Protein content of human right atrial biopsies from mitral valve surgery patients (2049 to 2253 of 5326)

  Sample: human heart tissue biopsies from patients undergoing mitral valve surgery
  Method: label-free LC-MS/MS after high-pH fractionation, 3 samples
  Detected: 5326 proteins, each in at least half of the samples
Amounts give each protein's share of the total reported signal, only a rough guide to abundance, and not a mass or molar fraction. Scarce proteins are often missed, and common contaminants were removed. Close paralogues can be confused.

rank,gene_name,share (ppm),found_in
2049,CYB5B,27,3/3
2050,CHL1,27,3/3
2051,DOCK1,27,3/3
2052,RRAD,27,3/3
2053,GCN1,27,3/3
2054,ARRB1,27,3/3
2055,LAMTOR1,27,3/3
2056,CISD2,27,3/3
2057,DHRS7,27,3/3
2058,PHKA1,27,3/3
2059,VPS36,27,3/3
2060,MRPL44,27,3/3
2061,OGT,27,3/3
2062,CCDC127,27,3/3
2063,WASHC2A,27,3/3
2064,SNRPG,27,3/3
2065,CCS,27,3/3
2066,VPS13A,27,3/3
2067,RPA1,27,3/3
2068,FOLR2,27,3/3
2069,OAT,27,3/3
2070,RPL27A,27,3/3
2071,VSNL1,27,3/3
2072,PGM3,27,3/3
2073,NDRG4,27,3/3
2074,EHHADH,26,3/3
2075,SEPTIN5,26,3/3
2076,MRPL49,26,3/3
2077,LYRM4,26,3/3
2078,CCDC22,26,3/3
2079,PDLIM4,26,3/3
2080,MRPL53,26,3/3
2081,WBP2,26,3/3
2082,MGST3,26,3/3
2083,CUL3,26,3/3
2084,STK24,26,3/3
2085,SNRNP200,26,3/3
2086,PIP4K2B,26,3/3
2087,TJP2,26,3/3
2088,COA6,26,3/3
2089,SAE1,26,3/3
2090,AIP,26,3/3
2091,GIT2,26,3/3
2092,CHMP5,26,3/3
2093,SACS,26,3/3
2094,MRPL9,26,3/3
2095,DYNLL1,26,3/3
2096,CHMP1B,26,3/3
2097,IPO7,26,3/3
2098,MMAA,26,3/3
2099,NUDT19,26,3/3
2100,PLCD1,26,3/3
2101,MAP1LC3B2/MAP1LC3B,26,3/3
2102,RPL23,26,3/3
2103,STING1,26,3/3
2104,TTC1,26,3/3
2105,LMO7,26,3/3
2106,UBQLN2,26,3/3
2107,PRPF8,26,3/3
2108,FGL2,26,3/3
2109,MYH8,25,2/3
2110,DTYMK,25,3/3
2111,SH3GLB2,25,3/3
2112,DHRS11,25,3/3
2113,HNRNPH2,25,3/3
2114,CSDC2,25,3/3
2115,TOMM6,25,3/3
2116,GMPPB,25,3/3
2117,UBAP2L,25,3/3
2118,BLMH,25,3/3
2119,LIN7C,25,3/3
2120,PHKB,25,3/3
2121,MTX1,25,3/3
2122,HLA-A,25,3/3
2123,GORASP2,25,3/3
2124,SRM,25,3/3
2125,ALCAM,25,3/3
2126,AHCYL1,25,3/3
2127,LRRC20,25,3/3
2128,ENDOD1,25,3/3
2129,SF3B3,25,3/3
2130,ATP1B3,25,3/3
2131,EMILIN3,25,3/3
2132,XPO1,25,3/3
2133,MRPL11,25,3/3
2134,ACOT11,25,3/3
2135,MRPS2,25,3/3
2136,NPC2,25,3/3
2137,CLTA,25,3/3
2138,DAZAP1,25,3/3
2139,MTCH1,25,3/3
2140,NPEPL1,25,3/3
2141,CORO7,25,3/3
2142,MRPS14,25,3/3
2143,NUDT4,25,3/3
2144,HERC4,25,3/3
2145,EPPK1,25,3/3
2146,MRPL50,25,3/3
2147,HLA-DRA,25,3/3
2148,UBE3A,25,3/3
2149,ETF1,25,3/3
2150,MRPS28,24,3/3
2151,MRRF,24,3/3
2152,MTRES1,24,3/3
2153,SEC13,24,3/3
2154,PDXP,24,3/3
2155,PTPN23,24,3/3
2156,BOLA2,24,3/3
2157,AC073896.1,24,3/3
2158,INPP5A,24,3/3
2159,MRPL43,24,3/3
2160,IST1,24,3/3
2161,RABEP1,24,3/3
2162,THOP1,24,3/3
2163,MRPL27,24,3/3
2164,COMTD1,24,3/3
2165,FAM98B,24,3/3
2166,RPS15,24,3/3
2167,HNRNPAB,24,3/3
2168,SRP72,24,3/3
2169,TIPRL,24,3/3
2170,UBR4,24,3/3
2171,PREPL,24,3/3
2172,NLN,24,3/3
2173,UAP1L1,24,3/3
2174,RPS24,24,3/3
2175,GOSR2,24,3/3
2176,B3GLCT,24,3/3
2177,TSG101,24,3/3
2178,STAM,24,3/3
2179,NRBP1,24,3/3
2180,NT5C1A,24,3/3
2181,RHOG,24,3/3
2182,SRRM2,24,3/3
2183,CSPG4,24,3/3
2184,ATE1,24,3/3
2185,ARL8A,24,3/3
2186,CARS1,24,3/3
2187,TNS2,24,3/3
2188,PDE12,24,3/3
2189,STX12,24,3/3
2190,RBBP9,24,3/3
2191,AC233755.1,24,3/3
2192,PPM1F,24,3/3
2193,CSK,24,3/3
2194,SNRNP70,24,3/3
2195,GSK3B,23,3/3
2196,TNXB,23,3/3
2197,GRSF1,23,3/3
2198,CPB2,23,3/3
2199,MOGS,23,3/3
2200,IRGQ,23,3/3
2201,FMC1,23,3/3
2202,ADPRS,23,3/3
2203,MMRN2,23,3/3
2204,CLASP1,23,3/3
2205,SLC16A1,23,3/3
2206,ENOPH1,23,3/3
2207,AS3MT,23,3/3
2208,ACSL3,23,3/3
2209,ARIH1,23,3/3
2210,EIF1AX,23,3/3
2211,MATN2,23,3/3
2212,HMBS,23,3/3
2213,EXOC7,23,3/3
2214,PALM,23,3/3
2215,TBC1D4,23,3/3
2216,ADAR,23,3/3
2217,CCDC51,23,3/3
2218,LZIC,23,3/3
2219,TRIP10,23,3/3
2220,GFM2,23,3/3
2221,ACOX3,23,3/3
2222,TTC38,23,3/3
2223,UBXN6,23,3/3
2224,GMPR2,23,3/3
2225,LSS,23,3/3
2226,PPCS,23,3/3
2227,MAPKAPK2,23,3/3
2228,CD93,23,3/3
2229,RAP1B,23,3/3
2230,SDSL,23,3/3
2231,ABCF1,23,3/3
2232,CHCHD4,23,3/3
2233,RALB,23,3/3
2234,ALDH16A1,23,3/3
2235,PRRC2C,23,3/3
2236,PET100,23,3/3
2237,GOLGA3,23,3/3
2238,RBBP4,23,3/3
2239,SF3B1,23,3/3
2240,BCAP29,23,3/3
2241,MRPS33,23,3/3
2242,RPS6KA3,23,3/3
2243,PPP1R14C,23,3/3
2244,COPG2,23,3/3
2245,PCOLCE,23,3/3
2246,PSMF1,23,3/3
2247,SPHKAP,22,3/3
2248,AKAP9,22,3/3
2249,COTL1,22,3/3
2250,HSPA4L,22,3/3
2251,SETMAR,22,2/3
2252,SPARCL1,22,3/3
2253,DCAF8,22,3/3